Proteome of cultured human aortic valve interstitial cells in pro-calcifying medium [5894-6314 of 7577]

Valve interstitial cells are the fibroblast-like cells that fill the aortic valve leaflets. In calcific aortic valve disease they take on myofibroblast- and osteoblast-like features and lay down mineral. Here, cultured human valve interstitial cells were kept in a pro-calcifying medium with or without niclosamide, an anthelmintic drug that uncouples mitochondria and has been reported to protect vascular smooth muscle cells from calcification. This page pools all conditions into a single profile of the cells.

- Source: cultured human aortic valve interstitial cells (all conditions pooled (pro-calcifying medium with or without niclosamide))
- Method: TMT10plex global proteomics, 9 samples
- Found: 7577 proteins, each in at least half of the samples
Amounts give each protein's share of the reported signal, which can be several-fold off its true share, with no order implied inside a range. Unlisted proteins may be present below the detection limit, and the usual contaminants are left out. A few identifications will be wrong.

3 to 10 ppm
gene_name	description
ABHD17C	Alpha/beta hydrolase domain-containing protein 17C
ABI3BP	Target of Nesh-SH3
ACP1	Low molecular weight phosphotyrosine protein phosphatase
ACSS1	Acetyl-coenzyme A synthetase 2-like, mitochondrial
ADCY7	Adenylate cyclase type 7
ADGRA2	Adhesion G protein-coupled receptor A2
AGPAT4	1-acyl-sn-glycerol-3-phosphate acyltransferase delta
ALKBH7	Alpha-ketoglutarate-dependent dioxygenase alkB homolog 7, mitochondrial
AMACR	Alpha-methylacyl-CoA racemase
AMOT	Angiomotin
AMPD3	AMP deaminase 3
ANAPC5	Anaphase-promoting complex subunit 5
ANKS3	Ankyrin repeat and SAM domain-containing protein 3
AP1G2	AP-1 complex subunit gamma-like 2
APLF	Aprataxin and PNK-like factor
APOL1	Apolipoprotein L1
AQP1	Aquaporin-1
ARAF	Serine/threonine-protein kinase A-Raf
ATF6B	Cyclic AMP-dependent transcription factor ATF-6 beta
ATN1	Atrophin-1
B3GALNT1	UDP-GalNAc:beta-1,3-N-acetylgalactosaminyltransferase 1
B4GALT2	Beta-1,4-galactosyltransferase 2
BAK1	Bcl-2 homologous antagonist/killer
BAP1	Ubiquitin carboxyl-terminal hydrolase BAP1
BBS7	BBSome complex member BBS7
BCAS3	BCAS3 microtubule associated cell migration factor
BLTP3B	Bridge-like lipid transfer protein family member 3B
BMI1	Polycomb complex protein BMI-1
BMPER	BMP-binding endothelial regulator protein
BRAP	BRCA1-associated protein
BRAT1	Integrator complex assembly factor BRAT1
BTN3A1	Butyrophilin subfamily 3 member A1
BUD13	BUD13 homolog
C11orf54	Ester hydrolase C11orf54
C15orf40	UPF0235 protein C15orf40
C18orf21	UPF0711 protein C18orf21
C1orf43	Protein C1orf43
C3orf33	Protein C3orf33
C3orf38	Uncharacterized protein C3orf38
C7orf25	UPF0415 protein C7orf25
CA5B	Carbonic anhydrase 5B, mitochondrial
CACHD1	VWFA and cache domain-containing protein 1
CANT1	Soluble calcium-activated nucleotidase 1
CARNMT1	Carnosine N-methyltransferase
CCDC149	Coiled-coil domain-containing protein 149
CCDC59	Thyroid transcription factor 1-associated protein 26
CCDC71L	Coiled-coil domain-containing protein 71L
CCNT2	Cyclin-T2
CCNY	Cyclin-Y
CD320	CD320 antigen
CD82	CD82 antigen
CDC37L1	Hsp90 co-chaperone Cdc37-like 1
CDK1	Cyclin-dependent kinase 1
CDNF	Cerebral dopamine neurotrophic factor
CEP112	Centrosomal protein of 112 kDa
CEP97	Centrosomal protein of 97 kDa
CFAP97	Cilia- and flagella-associated protein 97
CHEK2	Serine/threonine-protein kinase Chk2
CHIA	Acidic mammalian chitinase
CHIC2	Cysteine-rich hydrophobic domain-containing protein 2
CHLSN	Protein cholesin
CHMP7	Charged multivesicular body protein 7
CHTF18	Chromosome transmission fidelity protein 18 homolog
CINP	Cyclin-dependent kinase 2-interacting protein
CIZ1	Cip1-interacting zinc finger protein
CLASRP	CLK4-associating serine/arginine rich protein
CLP1	Polyribonucleotide 5'-hydroxyl-kinase Clp1
CMTM4	CKLF-like MARVEL transmembrane domain-containing protein 4
CNOT7	CCR4-NOT transcription complex subunit 7
COL4A4	Collagen alpha-4(IV) chain
COL6A6	Collagen alpha-6(VI) chain
COQ10B	Coenzyme Q-binding protein COQ10 homolog B, mitochondrial
CORO2A	Coronin-2A
COX16	Cytochrome c oxidase assembly protein COX16 homolog, mitochondrial
CP	Ceruloplasmin
CPNE8/CPNE9/CPNE5	Copine-8
CRLF1	Cytokine receptor-like factor 1
CSF1	Macrophage colony-stimulating factor 1
CYP26B1	Cytochrome P450 26B1
DAGLA	Diacylglycerol lipase-alpha
DCAF10	DDB1- and CUL4-associated factor 10
DCAF11	DDB1- and CUL4-associated factor 11
DCP1B	mRNA-decapping enzyme 1B
DDI2	Protein DDI1 homolog 2
DDX49	Probable ATP-dependent RNA helicase DDX49
DEDD	Death effector domain-containing protein
DENND2B	DENN domain-containing protein 2B
DENND5A	DENN domain-containing protein 5A
DES	Desmin
DMGDH	Dimethylglycine dehydrogenase, mitochondrial
DMPK	Myotonin-protein kinase
DNAJC30	DnaJ homolog subfamily C member 30, mitochondrial
DNTTIP1	Deoxynucleotidyltransferase terminal-interacting protein 1
DOCK10	Dedicator of cytokinesis protein 10
DVL3	Segment polarity protein dishevelled homolog DVL-3
EAPP	E2F-associated phosphoprotein
EBF2	Transcription factor COE2
ECHDC2	Enoyl-CoA hydratase domain-containing protein 2, mitochondrial
EFNB1	Ephrin-B1
ELOA2	Elongin-A2
EPHB2	Ephrin type-B receptor 2
ERI1	3'-5' exoribonuclease 1
ETNK1	Ethanolamine kinase 1
ETV6	Transcription factor ETV6
EXOSC5	Exosome complex component RRP46
EZH1	Histone-lysine N-methyltransferase EZH1
FADD	FAS-associated death domain protein
FADS1	Acyl-CoA (8-3)-desaturase
FAM107B	Protein FAM107B
FAM76A	Protein FAM76A
FAM83G	Protein FAM83G
FAM83H	Protein FAM83H
FASTK	Fas-activated serine/threonine kinase
FBXO30	F-box only protein 30
FBXW5	F-box/WD repeat-containing protein 5
FEN1	Flap endonuclease 1
FEZ2	Fasciculation and elongation protein zeta-2
FGFRL1	Fibroblast growth factor receptor-like 1
FHIT	Bis(5'-adenosyl)-triphosphatase
FKBP5	Peptidyl-prolyl cis-trans isomerase FKBP5
FLRT2	Leucine-rich repeat transmembrane protein FLRT2
FLRT3	Leucine-rich repeat transmembrane protein FLRT3
FMN1	Formin-1
FNTB	Protein farnesyltransferase subunit beta
FOSL2	Fos-related antigen 2
FOXO3	Forkhead box protein O3
FSAF1	40S small subunit processome assembly factor 1
FTSJ1	tRNA (cytidine(32)/guanosine(34)-2'-O)-methyltransferase
GALNT13	Polypeptide N-acetylgalactosaminyltransferase 13
GAN	Gigaxonin
GATC	Glutamyl-tRNA(Gln) amidotransferase subunit C, mitochondrial
GBA2	Non-lysosomal glucosylceramidase
GDPD1	Lysophospholipase D GDPD1
GET4	Golgi to ER traffic protein 4 homolog
GLIPR1	Glioma pathogenesis-related protein 1
GLMN	Glomulin
GLRX5	Glutaredoxin-related protein 5, mitochondrial
GPATCH1	G patch domain-containing protein 1
GPATCH11	G patch domain-containing protein 11
GPT2	Alanine aminotransferase 2
GREM1	Gremlin-1
GSTM4	Glutathione S-transferase Mu 4
GTPBP8	GTP-binding protein 8
GXYLT2	Glucoside xylosyltransferase 2
HAUS6	HAUS augmin-like complex subunit 6
HDAC3	Histone deacetylase 3
HEATR3	HEAT repeat-containing protein 3
HEMK2	Methyltransferase HEMK2
HHIPL1	HHIP-like protein 1
HMGB3	High mobility group protein B3
HOOK2	Protein Hook homolog 2
IFI44	Interferon-induced protein 44
IFNAR1	Interferon alpha/beta receptor 1
IFT122	Intraflagellar transport protein 122 homolog
IFT25	Intraflagellar transport protein 25 homolog
IFT88	Intraflagellar transport protein 88 homolog
IL13RA1	Interleukin-13 receptor subunit alpha-1
IL1RAP	Interleukin-1 receptor accessory protein
IL33	Interleukin-33
IMP3	U3 small nucleolar ribonucleoprotein protein IMP3
IMPACT	Protein IMPACT
INO80C	INO80 complex subunit C
INSR	Insulin receptor
INTS10	Integrator complex subunit 10
INTS14	Integrator complex subunit 14
INTS5	Integrator complex subunit 5
IRF2BP1	Interferon regulatory factor 2-binding protein 1
ISCA2	Iron-sulfur cluster assembly 2 homolog, mitochondrial
KAT14	Cysteine-rich protein 2-binding protein
KCTD21	BTB/POZ domain-containing protein KCTD21
KCTD3	BTB/POZ domain-containing protein KCTD3
KCTD9	BTB/POZ domain-containing protein KCTD9
KDM5A	Lysine-specific demethylase 5A
KDM5C/KDM5D	Lysine-specific demethylase 5C
KIF14	Kinesin-like protein KIF14
KTI12	Protein KTI12 homolog
LACC1	Purine nucleoside phosphorylase LACC1
LARGE1	Xylosyl- and glucuronyltransferase LARGE1
LENG8	Leukocyte receptor cluster member 8
LGALS7	Galectin-7
LPIN3	Phosphatidate phosphatase LPIN3
LRCH2	Leucine-rich repeat and calponin homology domain-containing protein 2
LRIG1	Leucine-rich repeats and immunoglobulin-like domains protein 1
LRP8	Low-density lipoprotein receptor-related protein 8
LRRC1	Leucine-rich repeat-containing protein 1
LRRC14	Leucine-rich repeat-containing protein 14
LRRC8D	Volume-regulated anion channel subunit LRRC8D
LSM12	Protein LSM12
LTBP4	Latent-transforming growth factor beta-binding protein 4
LYRM2	LYR motif-containing protein 2
LYSMD2	LysM and putative peptidoglycan-binding domain-containing protein 2
MAFF	Transcription factor MafF
MAK16	Protein MAK16 homolog
MALSU1	Mitochondrial assembly of ribosomal large subunit protein 1
MAN2C1	Alpha-mannosidase 2C1
MAP2K7	Dual specificity mitogen-activated protein kinase kinase 7
MAP3K2	Mitogen-activated protein kinase kinase kinase 2
MARCHF6	E3 ubiquitin-protein ligase MARCHF6
MBP	Myelin basic protein
MED20	Mediator of RNA polymerase II transcription subunit 20
MED25	Mediator of RNA polymerase II transcription subunit 25
MED6	Mediator of RNA polymerase II transcription subunit 6
MED7	Mediator of RNA polymerase II transcription subunit 7
METTL17	Ribosome assembly protein METTL17, mitochondrial
METTL2A/METTL2B	tRNA N(3)-cytidine methyltransferase METTL2A
METTL9	Protein-L-histidine N-pros-methyltransferase
MEX3B	RNA-binding protein MEX3B
MGA	MAX gene-associated protein
MINDY1	Ubiquitin carboxyl-terminal hydrolase MINDY-1
MKS1	Tectonic-like complex member MKS1
MLH1	DNA mismatch repair protein Mlh1
MMTAG2	Multiple myeloma tumor-associated protein 2
MON1A	Vacuolar fusion protein MON1 homolog A
MPI	Mannose-6-phosphate isomerase
MPP2	MAGUK p55 subfamily member 2
MRPL30	Large ribosomal subunit protein uL30m
MRPL42	Large ribosomal subunit protein mL42
MRS2	Magnesium transporter MRS2 homolog, mitochondrial
MSRB2	Methionine-R-sulfoxide reductase B2, mitochondrial
MTFP1	Mitochondrial fission process protein 1
MTFR1L	Mitochondrial fission regulator 1-like
MTMR10	Myotubularin-related protein 10
MTRR	Methionine synthase reductase
MYCBP	c-Myc-binding protein
NAAA	N-acylethanolamine-hydrolyzing acid amidase
NCKAP5L	Nck-associated protein 5-like
NCKIPSD	NCK-interacting protein with SH3 domain
NCOA3	Nuclear receptor coactivator 3
NDRG2	Protein NDRG2
NEURL4	Neuralized-like protein 4
NFAT5	Nuclear factor of activated T-cells 5
NFKBIL1	NF-kappa-B inhibitor-like protein 1
NHSL2	NHS-like protein 2
NISCH	Nischarin
NKIRAS1	NF-kappa-B inhibitor-interacting Ras-like protein 1
NME4	Nucleoside diphosphate kinase, mitochondrial
NR3C1	Glucocorticoid receptor
NRP2	Neuropilin-2
NSMCE1	Non-structural maintenance of chromosomes element 1 homolog
NSMCE3	Non-structural maintenance of chromosomes element 3 homolog
NTAN1	Protein N-terminal asparagine amidohydrolase
NTM/OPCML	Neurotrimin
NUBP1	Cytosolic Fe-S cluster assembly factor NUBP1
NUDT8	Mitochondrial coenzyme A diphosphatase NUDT8
ODF2	Outer dense fiber protein 2
OSCP1	Protein OSCP1
P4HA3	Prolyl 4-hydroxylase subunit alpha-3
PAG1	Phosphoprotein associated with glycosphingolipid-enriched microdomains 1
PARVB	Beta-parvin
PBK	Lymphokine-activated killer T-cell-originated protein kinase
PDCD2L	Programmed cell death protein 2-like
PECR	Peroxisomal trans-2-enoyl-CoA reductase
PEX2	Peroxisome biogenesis factor 2
PEX26	Peroxisome assembly protein 26
PHC2	Polyhomeotic-like protein 2
PHC3	Polyhomeotic-like protein 3
PHETA1	Sesquipedalian-1
PHKG2	Phosphorylase b kinase gamma catalytic chain, liver/testis isoform
PIK3CA	Phosphatidylinositol 4,5-bisphosphate 3-kinase catalytic subunit alpha isoform
PITPNM1	Membrane-associated phosphatidylinositol transfer protein 1
PLA2G2A	Phospholipase A2, membrane associated
PLA2R1	Secretory phospholipase A2 receptor
PLAUR	Urokinase plasminogen activator surface receptor
PLCXD3	PI-PLC X domain-containing protein 3
PLEKHA1	Pleckstrin homology domain-containing family A member 1
PLEKHA4	Pleckstrin homology domain-containing family A member 4
PLXNB3	Plexin-B3
PNPLA4	Patatin-like phospholipase domain-containing protein 4
POLE3	DNA polymerase epsilon subunit 3
POLR1D	DNA-directed RNA polymerases I and III subunit RPAC2
POLR3D	DNA-directed RNA polymerase III subunit RPC4
PPFIBP2	Liprin-beta-2
PPM1K	Protein phosphatase Mn(2+)-dependent 1K
PPP2R5C	Serine/threonine-protein phosphatase 2A 56 kDa regulatory subunit gamma isoform
PPP4C	Serine/threonine-protein phosphatase 4 catalytic subunit
PPTC7	Protein phosphatase PTC7 homolog
PRAG1	Inactive tyrosine-protein kinase PRAG1
PRDM2	PR domain zinc finger protein 2
PRICKLE2	Prickle-like protein 2
PRKCI	Protein kinase C iota type
PRMT3	Protein arginine N-methyltransferase 3
PRMT9	Protein arginine N-methyltransferase 9
PRPF39	Pre-mRNA-processing factor 39
PRPH	Peripherin
PTGES	Prostaglandin E synthase
RAB11FIP2	Rab11 family-interacting protein 2
RABEPK	Rab9 effector protein with kelch motifs
RABL2B/RABL2A	Rab-like protein 2B
RACGAP1	Rac GTPase-activating protein 1
RAMAC/RAMACL	RNA guanine-N7 methyltransferase activating subunit
RANBP10	Ran-binding protein 10
RBP1	Retinol-binding protein 1
RC3H2	Roquin-2
RCOR1	REST corepressor 1
RGPD3/RGPD4	RanBP2-like and GRIP domain-containing protein 3
RGS17	Regulator of G-protein signaling 17
RHBDD3	Rhomboid domain-containing protein 3
RILPL2	RILP-like protein 2
RIN2	Ras and Rab interactor 2
RLIG1	RNA ligase 1
RNASEH1	Ribonuclease H1
RNF10	E3 ubiquitin-protein ligase RNF10
RNF126	E3 ubiquitin-protein ligase RNF126
ROGDI	Protein rogdi homolog
RPGRIP1L	Protein fantom
RPIA	Ribose-5-phosphate isomerase
RPRD1A	Regulation of nuclear pre-mRNA domain-containing protein 1A
RPS6KA2	Ribosomal protein S6 kinase alpha-2
RPS6KC1	Ribosomal protein S6 kinase delta-1
RSPRY1	RING finger and SPRY domain-containing protein 1
RTL8A/RTL8B	Retrotransposon Gag-like protein 8A
RUSC2	AP-4 complex accessory subunit RUSC2
S1PR3	Sphingosine 1-phosphate receptor 3
SAP130	Histone deacetylase complex subunit SAP130
SBNO1	Protein strawberry notch homolog 1
SCAF1	Splicing factor, arginine/serine-rich 19
SCAF4	SR-related and CTD-associated factor 4
SDHAF2	Succinate dehydrogenase assembly factor 2, mitochondrial
SELENOT	Thioredoxin reductase-like selenoprotein T
SEMA3A	Semaphorin-3A
SENP2	Sentrin-specific protease 2
SERGEF	Secretion-regulating guanine nucleotide exchange factor
SFXN2	Sideroflexin-2
SGMS1	Phosphatidylcholine:ceramide cholinephosphotransferase 1
SH3PXD2A	SH3 and PX domain-containing protein 2A
SH3RF1	E3 ubiquitin-protein ligase SH3RF1
SHC3	SHC-transforming protein 3
SHTN1	Shootin-1
SIPA1L3	Signal-induced proliferation-associated 1-like protein 3
SLC16A7	Monocarboxylate transporter 2
SLC25A36	Solute carrier family 25 member 36
SLC25A42	Mitochondrial coenzyme A transporter SLC25A42
SLC30A6	Zinc transporter 6
SLC35E1	Solute carrier family 35 member E1
SLC37A3	Sugar phosphate exchanger 3
SLC66A2	Solute carrier family 66 member 2
SLC6A6	Sodium- and chloride-dependent taurine transporter
SLC7A11	Cystine/glutamate transporter
SMG7	Nonsense-mediated mRNA decay factor SMG7
SMYD2	N-lysine methyltransferase SMYD2
SNIP1	Smad nuclear-interacting protein 1
SPATA18	Mitochondria-eating protein
SPATA7	Spermatogenesis-associated protein 7
SRXN1	Sulfiredoxin-1
ST3GAL1	CMP-N-acetylneuraminate-beta-galactosamide-alpha-2,3-sialyltransferase 1
STEAP2	Metalloreductase STEAP2
STK26	Serine/threonine-protein kinase 26
STXBP4	Syntaxin-binding protein 4
SUGCT	Succinyl-CoA:glutarate CoA-transferase
SUSD1	Sushi domain-containing protein 1
SUSD5	Sushi domain-containing protein 5
TAF9	Transcription initiation factor TFIID subunit 9
TATDN3	Deoxyribonuclease TATDN3
TBX20	T-box transcription factor TBX20
TEAD3/TEAD1/TEAD4	Transcriptional enhancer factor TEF-5
THBD	Thrombomodulin
THUMPD3	tRNA (guanine(6)-N(2))-methyltransferase THUMP3
TIA1	Cytotoxic granule associated RNA binding protein TIA1
TINAGL1	Tubulointerstitial nephritis antigen-like
TMEM106A	Transmembrane protein 106A
TMEM128	Transmembrane protein 128
TMEM129	E3 ubiquitin-protein ligase TM129
TMEM168	Transmembrane protein 168
TMEM17	Transmembrane protein 17
TMEM222	Transmembrane protein 222
TMEM231	Transmembrane protein 231
TMEM35B	Transmembrane protein 35B
TMEM41A	Transmembrane protein 41A
TNFRSF21	Tumor necrosis factor receptor superfamily member 21
TNRC18	Trinucleotide repeat-containing gene 18 protein
TOM1L1	TOM1-like protein 1
TOR3A	Torsin-3A
TPRN	Taperin
TRAPPC1	Trafficking protein particle complex subunit 1
TREX1	Three-prime repair exonuclease 1
TRIM11	E3 ubiquitin-protein ligase TRIM11
TRIM47	E3 ubiquitin-protein ligase TRIM47
TRIM58	E3 ubiquitin-protein ligase TRIM58
TRNAU1AP	tRNA selenocysteine 1-associated protein 1
TTC14	Tetratricopeptide repeat protein 14
TTC7A	Tetratricopeptide repeat protein 7A
TTI1	TELO2-interacting protein 1 homolog
TTYH2	Protein tweety homolog 2
TXNL4B	Thioredoxin-like protein 4B
UBR2	E3 ubiquitin-protein ligase UBR2
UCK2	Uridine-cytidine kinase 2
UIMC1	BRCA1-A complex subunit RAP80
ULK1	Serine/threonine-protein kinase ULK1
UNC119/HECTD1	Protein unc-119 homolog A
USP28	Ubiquitin carboxyl-terminal hydrolase 28
USP40	Ubiquitin carboxyl-terminal hydrolase 40
VAMP4	Vesicle-associated membrane protein 4
VPS54	Vacuolar protein sorting-associated protein 54
VPS72	Vacuolar protein sorting-associated protein 72 homolog
VPS9D1	VPS9 domain-containing protein 1
WAC	WW domain-containing adapter protein with coiled-coil
WDHD1	WD repeat and HMG-box DNA-binding protein 1
WDR45	WD repeat domain phosphoinositide-interacting protein 4
YEATS2	YEATS domain-containing protein 2
YIPF4	Protein YIPF4
YTHDF1	YTH domain-containing family protein 1
ZBTB38	Zinc finger and BTB domain-containing protein 38
ZBTB4	Zinc finger and BTB domain-containing protein 4
ZBTB45	Zinc finger and BTB domain-containing protein 45
ZC3HAV1L	Zinc finger CCCH-type antiviral protein 1-like
ZDHHC6	Palmitoyltransferase ZDHHC6
ZDHHC8	Palmitoyltransferase ZDHHC8
ZER1	Protein zer-1 homolog
ZFAND5	AN1-type zinc finger protein 5
ZFAND6	AN1-type zinc finger protein 6
ZFC3H1	Zinc finger C3H1 domain-containing protein
ZFP36L1	mRNA decay activator protein ZFP36L1
ZFP91	E3 ubiquitin-protein ligase ZFP91
ZKSCAN1	Zinc finger protein with KRAB and SCAN domains 1
ZMYM3	Zinc finger MYM-type protein 3
ZNF24	Zinc finger protein 24
ZNF316	Zinc finger protein 316
ZNF318	Zinc finger protein 318
ZNF446	Zinc finger protein 446
ZNF579	Zinc finger protein 579
ZZZ3	ZZ-type zinc finger-containing protein 3